Title: CDC42BPA, Non-specific serine/threonine protein kinase in Sus scrofa

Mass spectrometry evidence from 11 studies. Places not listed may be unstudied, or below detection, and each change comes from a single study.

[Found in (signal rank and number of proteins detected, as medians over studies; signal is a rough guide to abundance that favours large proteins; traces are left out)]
- pituitary gland  rank 580 of 6400 (1 study)
- endometrium  rank 1600 of 5100 (1 study)
- cerebral cortex  rank 1500 of 4600 (1 study)
- artery  rank 1300 of 2100 (1 study)
- anterior pituitary cells  rank 2600 of 6400 (1 study)
- kidney  rank 2300 of 3300 (1 study)
- lung  rank 2700 of 4600 (1 study)
- caudate nucleus  rank 3100 of 5100 (1 study)
- lung  rank 3600 of 6100 (1 study)
- left atrium  rank 3300 of 5200 (1 study)
- left ventricle  rank 3400 of 5000 (1 study)
- longissimus dorsi muscle  rank 3500 of 5100 (1 study)
- right atrium  rank 3600 of 5200 (1 study)
- pancreatic ductal organoids  rank 5100 of 8300 (1 study)